**SUMO2 (Ubiquitin-like domain-containing protein) in Felis catus**

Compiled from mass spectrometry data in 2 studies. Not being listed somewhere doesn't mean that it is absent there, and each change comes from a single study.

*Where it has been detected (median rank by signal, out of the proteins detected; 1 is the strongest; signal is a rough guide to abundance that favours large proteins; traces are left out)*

connective tissue	no. 390 of 1800 (1 study)
skeletal muscle	no. 750 of 2100 (1 study)
renal cortex	no. 1800 of 2600 (1 study)